**A0A0D9S815 (J domain-containing protein), Chlorocebus sabaeus**

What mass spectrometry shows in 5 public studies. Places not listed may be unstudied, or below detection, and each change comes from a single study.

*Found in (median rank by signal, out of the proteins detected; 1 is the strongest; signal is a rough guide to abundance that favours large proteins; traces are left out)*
* COS-7 cells — no. 1100 of 7900 (1 study)
* Vero E6 cells — no. 970 of 5100 (2 studies, 800 to 1100)
* Vero E6 cells (Chlorocebus sabaeus with Severe acute respiratory syndrome coronavirus 2) — no. 960 of 4300 (4 studies, 700 to 1100)